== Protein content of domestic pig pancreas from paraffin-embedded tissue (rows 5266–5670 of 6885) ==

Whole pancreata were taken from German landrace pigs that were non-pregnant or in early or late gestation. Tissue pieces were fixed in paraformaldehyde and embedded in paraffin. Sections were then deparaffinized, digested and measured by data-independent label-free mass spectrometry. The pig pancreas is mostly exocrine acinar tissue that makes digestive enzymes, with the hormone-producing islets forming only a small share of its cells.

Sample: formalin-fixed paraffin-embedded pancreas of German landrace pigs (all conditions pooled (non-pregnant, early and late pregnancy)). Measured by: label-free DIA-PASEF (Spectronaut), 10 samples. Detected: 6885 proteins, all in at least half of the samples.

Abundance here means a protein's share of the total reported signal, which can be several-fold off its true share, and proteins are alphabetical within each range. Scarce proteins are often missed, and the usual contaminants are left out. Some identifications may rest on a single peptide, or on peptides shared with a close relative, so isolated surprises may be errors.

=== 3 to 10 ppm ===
symbol	description
ABCB1	Multi-drug resistance protein 1 transcript variant 2
ABHD12	Lysophosphatidylserine lipase ABHD12
ABHD14A	Abhydrolase domain containing 14A
ABI3BP	ABI family member 3 binding protein
ACCS	1-aminocyclopropane-1-carboxylate synthase homolog (inactive)
ACOX1	Acyl-coenzyme A oxidase
ACVR1B	receptor protein serine/threonine kinase
ADAMTSL4	ADAMTS like 4
ADARB1	Adenosine deaminase RNA specific B1
ADAT2	tRNA-specific adenosine deaminase 2
ADGRA2	Adhesion G protein-coupled receptor A2
ADGRG1	Adhesion G-protein coupled receptor G1
ADIRF	Uncharacterized protein
ADNP	Activity dependent neuroprotector homeobox
ADRA2C	Alpha-2C adrenergic receptor
AGAP3	ArfGAP with GTPase domain, ankyrin repeat and PH domain 3
AGTPBP1	Cytosolic carboxypeptidase 1
AMPH	Amphiphysin
AMT	Aminomethyltransferase
ANAPC2	Anaphase-promoting complex subunit 2
ANKIB1	RBR-type E3 ubiquitin transferase
ANTXR1	ANTXR cell adhesion molecule 1
AP4M1	AP-4 complex subunit mu-1
APAF1	Apoptotic protease-activating factor 1
APOB	Apolipoprotein B
ARFRP1	ADP-ribosylation factor-related protein 1
ARHGAP8	Rho GTPase activating protein 8
ARRDC1	Arrestin domain containing 1
AS3MT	Arsenite methyltransferase
ATF2	Cyclic AMP-dependent transcription factor ATF-2
ATF7IP	Activating transcription factor 7 interacting protein
ATG9A	Autophagy-related protein 9A
ATP11C	Phospholipid-transporting ATPase
ATP1A3	Sodium/potassium-transporting ATPase subunit alpha-3
ATP8A1	Phospholipid-transporting ATPase
ATXN1	Ataxin-1
AZI2	5-azacytidine-induced protein 2
BCAR1	BCAR1 scaffold protein, Cas family member
BFAR	Bifunctional apoptosis regulator
BLOC1S2	Biosis of lysosomal organelles complex 1 subunit 2
BLZF1	Basic leucine zipper nuclear factor 1
BORCS7	BLOC-1-related complex subunit 7
BRAT1	BRCA1 associated ATM activator 1
BRD7	Bromodomain containing 7
BTC	Betacellulin
C1QB	Complement C1q B chain
C2CD2L	C2CD2 like
C8B	Complement component C8 beta chain
CACTIN	Splicing factor Cactin
CADM2	Cell adhesion molecule 2
CALCOCO1	Calcium-binding and coiled-coil domain-containing protein 1
CARNMT1	Carnosine N-methyltransferase
CASP8	Caspase 8
CBX4	Chromobox 4
CCDC117	Coiled-coil domain containing 117
CCDC12	Coiled-coil domain containing 12
CCDC186	Coiled-coil domain containing 186
CCDC85C	Coiled-coil domain containing 85C
CD74	CD74 molecule
CDC42BPG	non-specific serine/threonine protein kinase
CDH3	Cadherin-3
CDKN1B	Cyclin-dependent kinase inhibitor 1B
CHD1L	Chromodomain helicase DNA binding protein 1 like
CHST9	Carbohydrate sulfotransferase
CIAO3	Cytosolic iron-sulfur assembly component 3
CINP	Cyclin dependent kinase 2 interacting protein
CITED4	Uncharacterized protein
CLCN3	Chloride channel protein
CMIP	C-Maf inducing protein
CNOT10	CCR4-NOT transcription complex subunit 10
CNRIP1	CB1 cannabinoid receptor-interacting protein 1
COA1	Cytochrome c oxidase assembly factor 1
COA5	Cytochrome c oxidase assembly factor 5
COMMD7	COMM domain containing 7
COPZ2	Coatomer subunit zeta
COX14	Cytochrome c oxidase assembly factor COX14
CPI17	Protein phosphatase 1 regulatory subunit 14A
CRADD	CASP2 and RIPK1 domain containing adaptor with death domain
CRIPT	Cysteine-rich PDZ-binding protein
CRYBG3	Crystallin beta-gamma domain containing 3
CSPG4	Chondroitin sulfate proteoglycan 4
CTDSPL2	CTD small phosphatase like 2
CTR9	CTR9 homolog, Paf1/RNA polymerase II complex component
CWF19L2	CWF19 like cell cycle control factor 2
CXXC5	CXXC-type zinc finger protein 5
CYP2S1	Cytochrome P450
CYP2U1	Cytochrome P450
CYP39A1	Cytochrome P450 39A1
DCAKD	Dephospho-CoA kinase domain containing
DCUN1D5	DCN1-like protein
DDX20	RNA helicase
DENND6A	DENN domain containing 6A
DGKQ	Diacylglycerol kinase
DHX32	DEAH (Asp-Glu-Ala-His) box polypeptide 32
DHX37	RNA helicase
DICER1	Endoribonuclease Dicer
DIRAS3	DIRAS family GTPase 3
DNAJC12	DnaJ heat shock protein family (Hsp40) member C12
DNAJC30	DnaJ heat shock protein family (Hsp40) member C30
DNAJC5	DnaJ homolog subfamily C member 5
DSN1	DSN1 component of MIS12 kinetochore complex
DYM	Dymeclin
EBAG9	Receptor-binding cancer antigen expressed on SiSo cells
ECE1	Endothelin-converting enzyme 1
EFNA5	EPH-related receptor tyrosine kinase ligand 7
ELMO2	Engulfment and cell motility 2
ENPP4	bis(5'-adenosyl)-triphosphatase
EOGT	EGF domain-specific O-linked N-acetylglucosamine transferase
EPHA1	receptor protein-tyrosine kinase
EPHA5	receptor protein-tyrosine kinase
EPHB4	receptor protein-tyrosine kinase
ERCC2	General transcription and DNA repair factor IIH helicase subunit XPD
ERI1	Exoribonuclease 1
EXT1	Exostosin glycosyltransferase 1
FABP3	Fatty acid-binding protein, heart
FAM118B	Protein FAM118B
FAM168B	Myelin-associated neurite-outgrowth inhibitor
FARP2	FERM, ARH/RhoGEF and pleckstrin domain protein 2
FBN2	Fibrillin 2
FBXL4	F-box and leucine rich repeat protein 4
FCGBP	Fc fragment of IgG binding protein
FHOD1	Formin homology 2 domain containing 1
FITM2	Acyl-coenzyme A diphosphatase FITM2
FMC1	Protein FMC1 homolog
FMNL2	Formin like 2
FMO5	Flavin-containing monooxygenase
FRMD3	FERM domain containing 3
FUCA2	Alpha-L-fucosidase
FZD5	Frizzled class receptor 5
GABARAPL1	Gamma-aminobutyric acid receptor-associated protein-like 1
GABPB1	GA binding protein transcription factor subunit beta 1
GCSH	Glycine cleavage system H protein
GFER	Sulfhydryl oxidase
GID8	GID complex subunit 8 homolog
GINM1	Glycoprotein integral membrane 1
GKAP1	G kinase anchoring protein 1
GLE1	mRNA export factor GLE1
GLMP	Glycosylated lysosomal membrane protein
GLS	glutaminase
GPAT4	Glycerol-3-phosphate acyltransferase 4
GPATCH11	G patch domain-containing protein 11
GPC4	Glypican 4
GPT2	alanine transaminase
GRAMD1A	GRAM domain containing 1A
GRK6	G protein-coupled receptor kinase
GUCY1A1	Guanylate cyclase soluble subunit alpha-1
HERC1	HECT and RLD domain containing E3 ubiquitin protein ligase family member 1
HEXIM2	HEXIM P-TEFb complex subunit 2
HOOK3	Hook microtubule tethering protein 3
HPDL	4-hydroxyphenylpyruvate dioxygenase
HPGD	15-hydroxyprostaglandin dehydrogenase
HSDL1	Inactive hydroxysteroid dehydrogenase-like protein 1
HSF1	Heat shock transcription factor 1
HYKK	Hydroxylysine kinase
IGFBP5	Insulin-like growth factor-binding protein 5
INMT	Indolethylamine N-methyltransferase isoform 1
INTS6	Integrator complex subunit 6
INTS8	Integrator complex subunit 8
INTS9	Integrator complex subunit 9
IPO13	Importin-13
ITGB5	Integrin beta
ITPK1	Inositol-tetrakisphosphate 1-kinase
ITPR3	Inositol 1,4,5-trisphosphate receptor
JAM2	Junctional adhesion molecule 2
JMJD6	Bifunctional arginine demethylase and lysyl-hydroxylase JMJD6
JMJD8	Jumonji domain containing 8
KANK4	KN motif and ankyrin repeat domains 4
KATNAL1	Multifunctional fusion protein
KCNK6	Potassium two pore domain channel subfamily K member 6
KDSR	3-dehydrosphinganine reductase
KIAA0513	KIAA0513 ortholog
KLC1	Kinesin light chain
KRI1	Protein KRI1 homolog
KRTCAP3	Keratinocyte associated protein 3
L3MBTL2	Lethal(3)malignant brain tumor-like protein 2
LBH	Protein LBH
LIMCH1	LIM and calponin homology domains 1
LIPT2	Putative lipoyltransferase 2, mitochondrial
LRATD1	LRAT domain containing 1
LRRC14	Leucine-rich repeat-containing protein 14
LYPD2	LY6/PLAUR domain containing 2
MADD	MAP kinase-activating death domain protein
MAEA	E3 ubiquitin-protein transferase MAEA
MAIP1	Matrix AAA peptidase interacting protein 1
MAP4K2	Mitogen-activated protein kinase kinase kinase kinase 2
MAP7D2	MAP7 domain containing 2
MAPK8	Stress-activated protein kinase JNK
MARCHF5	E3 ubiquitin-protein ligase MARCHF5
MARVELD2	Uncharacterized protein
MASP2	Mannan binding lectin serine peptidase 2
MBNL3	Muscleblind like splicing regulator 3
MCM7	DNA replication licensing factor MCM7
MED11	Mediator of RNA polymerase II transcription subunit 11
MED14	Mediator of RNA polymerase II transcription subunit 14
MED15	Mediator of RNA polymerase II transcription subunit 15
MED25	Mediator of RNA polymerase II transcription subunit 25
MED30	Mediator of RNA polymerase II transcription subunit 30
MFAP4	Microfibril associated protein 4
MGRN1	E3 ubiquitin-protein ligase
MGST1	Microsomal glutathione S-transferase 1
MIF4GD	MIF4G domain containing
MINDY3	Ubiquitin carboxyl-terminal hydrolase MINDY
MLST8	Target of rapamycin complex subunit LST8
MOB3B	C9orf72-SMCR8 complex subunit
MORC2	MORC family CW-type zinc finger 2
MPHOSPH6	M-phase phosphoprotein 6
MPP2	Membrane palmitoylated protein 2
MRPL28	Large ribosomal subunit protein bL28m
MRPS11	Mitochondrial ribosomal protein S11
MRPS5	Small ribosomal subunit protein uS5m
MT-CO3	Cytochrome c oxidase subunit 3
MT-ND5	NADH-ubiquinone oxidoreductase chain 5
MTPAP	Mitochondrial poly(A) polymerase
MYADM	Myeloid associated differentiation marker
MYO1F	Myosin IF
MYO9B	Myosin IXB
NAA80	Hyaluronidase
NECTIN4	Nectin cell adhesion molecule 4
NEDD1	Neural cell expressed, developmentally down-regulated 1
NEFH	Neurofilament heavy polypeptide
NEO1	Neogenin 1
NFKBIA	NF-kappa-B inhibitor alpha
NKAP	NFKB activating protein
NKTR	peptidylprolyl isomerase
NMT2	Glycylpeptide N-tetradecanoyltransferase
NOL9	Nucleolar protein 9
NOM1	Nucleolar protein with MIF4G domain 1
NOS1	Nitric oxide synthase 1
NRK	non-specific serine/threonine protein kinase
NSRP1	Nuclear speckle splicing regulatory protein 1
NUBPL	NUBP iron-sulfur cluster assembly factor, mitochondrial
NUDT12	NAD-capped RNA hydrolase NUDT12
NUDT6	Nucleoside diphosphate-linked moiety X motif 6
NUMBL	NUMB like endocytic adaptor protein
NUP133	Nucleoporin 133
NVL	Nuclear VCP like
NXN	Nucleoredoxin
OGFOD2	2-oxoglutarate and iron dependent oxygenase domain containing 2
ORMDL2	ORMDL sphingolipid biosynthesis regulator 2
OTUD7B	ubiquitinyl hydrolase 1
OXLD1	Oxidoreductase like domain containing 1
PAPPA2	Pappalysin 2
PARD3	Par-3 family cell polarity regulator
PATL1	Protein PAT1 homolog 1
PAXBP1	PAX3 and PAX7 binding protein 1
PBX2	Pre-B-cell leukemia transcription factor 2
PCDHGB1	Protocadherin gamma subfamily B, 1
PCF11	PCF11 cleavage and polyadenylation factor subunit
PEX10	RING-type E3 ubiquitin transferase
PEX6	Peroxisomal ATPase PEX6
PGLYRP2	N-acetylmuramoyl-L-alanine amidase
PGM5	Phosphoglucomutase 5
PHF6	PHD finger protein 6
PHIP	Pleckstrin homology domain interacting protein
PHKA1	Phosphorylase b kinase regulatory subunit
PHKA2	Phosphorylase b kinase regulatory subunit
PIAS1	Protein inhibitor of activated STAT 1
PIGQ	Phosphatidylinositol glycan anchor biosynthesis class Q
PIGT	Phosphatidylinositol glycan anchor biosynthesis class T
PIR	Pirin
PKD2	Polycystin-2
PLCXD3	Phosphatidylinositol specific phospholipase C X domain containing 3
PLIN1	Perilipin 1
POLR1E	RNA polymerase I subunit E
POLR1F	DNA-directed RNA polymerase subunit
POLR3C	DNA-directed RNA polymerase III subunit RPC3
POLR3D	RNA polymerase III subunit D
PON1	Paraoxonase
PON2	Paraoxonase
POP4	Ribonuclease P protein subunit p29
PPIL2	RING-type E3 ubiquitin transferase
PPOX	Protoporphyrinogen oxidase
PPP1R3D	Protein phosphatase 1 regulatory subunit
PPP2R5B	Serine/threonine-protein phosphatase 2A 56 kDa regulatory subunit
PPP4R3B	Protein phosphatase 4 regulatory subunit 3B
PRC1	VPS33B late endosome and lysosome associated
PRCC	Proline rich mitotic checkpoint control factor
PRPF18	Pre-mRNA-splicing factor 18
PRXL2B	Prostamide/prostaglandin F synthase
PSMG3	Proteasome assembly chaperone 3
PTEN	Phosphatidylinositol 3,4,5-trisphosphate 3-phosphatase and dual-specificity protein phosphatase PTEN
PTGES2	Prostaglandin E synthase 2
PTPN3	Tyrosine-protein phosphatase non-receptor type
PTPRC	protein-tyrosine-phosphatase
PUM2	Pumilio RNA binding family member 2
PUS3	Pseudouridine synthase I TruA alpha/beta domain-containing protein
PXK	PX domain containing serine/threonine kinase like
RAB24	RAB24, member RAS oncogene family
RAB28	Ras-related protein Rab-28
RAB30	RAB30, member RAS onco family
RARRES2	Retinoic acid receptor responder protein 2
RARS2	Probable arginine--tRNA ligase, mitochondrial
RASA4B	RAS p21 protein activator 4B
RASAL2	RAS protein activator like 2
RASSF6	Ras association domain family member 6
RB1CC1	RB1 inducible coiled-coil 1
RBM15B	Putative RNA-binding protein 15B
RBPJ	Recombination signal binding protein for immunoglobulin kappa J region
RBSN	Rabenosyn, RAB effector
RC3H1	RING-type E3 ubiquitin transferase
RETN	Uncharacterized protein
REXO4	RNA exonuclease 4
RFTN1	Raftlin, lipid raft linker 1
RHBDF2	Inactive rhomboid protein
RIF1	Replication timing regulatory factor 1
RILP	Rab interacting lysosomal protein
RIPK3	Receptor interacting serine/threonine kinase 3
RNASEL	2-5A-dependent ribonuclease
RNASET2	Ribonuclease T2
ROCK1	Rho-associated protein kinase
ROMO1	Reactive oxygen species modulator 1
RPF1	Ribosome production factor 1
RPS19BP1	Active regulator of SIRT1
RPS6KA4	Ribosomal protein S6 kinase
RRP1B	Ribosomal RNA processing 1B
RSBN1L	Round spermatid basic protein 1 like
RTF2	Replication termination factor 2
SAC3D1	SAC3 domain containing 1
SBNO1	Protein strawberry notch-like 1
SCAF1	SR-related CTD associated factor 1
SELENOW	Selenoprotein W
SENP7	SUMO specific peptidase 7
SERGEF	Secretion regulating guanine nucleotide exchange factor
SERINC1	Serine incorporator 1
SESN2	Sestrin 2
SH3YL1	SH3 domain-containing YSC84-like protein 1
SIKE1	Suppressor of IKBKE 1
SLC12A4	Solute carrier family 12 member 4
SLC15A1	Solute carrier family 15 member 1
SLC35F5	Solute carrier family 35 member F5
SLC39A14	Metal cation symporter ZIP14
SLC5A3	Sodium/myo-inositol cotransporter
SMCR8	SMCR8-C9orf72 complex subunit
SMIM1	Small integral membrane protein 1 (Vel blood group)
SMPD1	Sphingomyelin phosphodiesterase
SMYD3	[histone H3]-lysine(4) N-trimethyltransferase
SNX33	Sorting nexin
SP1	Sp1 transcription factor
SPARCL1	Kazal-like domain-containing protein
SRFBP1	Serum response factor-binding protein 1
STARD5	StAR related lipid transfer domain containing 5
STK11	Acetyl-CoA carboxylase kinase
SYBU	Syntabulin
SYNE3	Spectrin repeat containing nuclear envelope family member 3
SYNPO2	Synaptopodin 2
SYT5	Synaptotagmin 5
TAF3	TATA-box binding protein associated factor 3
TASOR	Transcription activation suppressor
TATDN3	TatD DNase domain containing 3
TBC1D1	TBC1 domain family member 1
TBK1	TANK binding kinase 1
TBL1XR1	F-box-like/WD repeat-containing protein TBL1XR1 isoform 1
TCF12	Transcription factor 12
TDP1	Tyrosyl-DNA phosphodiesterase 1
TH	Tyrosine 3-monooxygenase
THADA	tRNA (32-2'-O)-methyltransferase regulator THADA
THBS4	Thrombospondin 4
THG1L	tRNA(His) guanylyltransferase
TIMMDC1	Complex I assembly factor TIMMDC1, mitochondrial
TLE3	TLE family member 3, transcriptional corepressor
TM2D3	TM2 domain-containing protein 3
TMEM186	Transmembrane protein 186
TMEM231	Transmembrane protein 231
TMEM87B	Transmembrane protein 87B
TMPPE	Transmembrane protein with metallophosphoesterase domain
TMTC4	dolichyl-phosphate-mannose--protein mannosyltransferase
TNPO2	Transportin 2
TOR2A	Torsin
TRAPPC2L	Trafficking protein particle complex subunit 2-like protein
TRAPPC9	Trafficking protein particle complex 9
TTC39B	Tetratricopeptide repeat protein 39B
TUBGCP4	Gamma-tubulin complex component
TWSG1	Twisted gastrulation BMP signaling modulator 1
TXNRD3	thioredoxin-disulfide reductase
UBL4A	Ubiquitin-like protein 4A
UBR5	Ubiquitin protein ligase E3 component n-recognin 5
UHRF2	E3 ubiquitin-protein ligase UHRF
USF1	Upstream stimulatory factor 1
USP20	Ubiquitin carboxyl-terminal hydrolase
UTP23	UTP23 small subunit processome component
VAMP4	Vesicle associated membrane protein 4
VAMP7	Vesicle associated membrane protein 7
VEGFA	Vascular endothelial growth factor A
VMP1	Vacuole membrane protein 1
VPS13B	Vacuolar protein sorting 13 homolog B
VPS72	Vacuolar protein sorting-associated protein 72 homolog
VRK3	VRK serine/threonine kinase 3
WDR24	GATOR2 complex protein WDR24
WDR59	WD repeat domain 59
WDR73	WD repeat domain 73
WRAP53	Telomerase Cajal body protein 1
YME1L1	YME1 like 1 ATPase
ZBTB7A	Zinc finger and BTB domain containing 7A
ZFP91	Ciliary neurotrophic factor
ZHX3	Zinc fingers and homeoboxes 3
ZKSCAN1	Zinc finger with KRAB and SCAN domains 1
ZMYM4	Zinc finger MYM-type containing 4
ZNF148	Zinc finger protein 148
ZNF24	Zinc finger protein 24
ZNF579	Zinc finger protein 579
ZNF629	Zinc finger protein 629
ZNF687	Zinc finger protein 687
ZNF787	Zinc finger protein 787
ZNFX1	Zinc finger NFX1-type containing 1
ZSWIM8	Zinc finger SWIM-type containing 8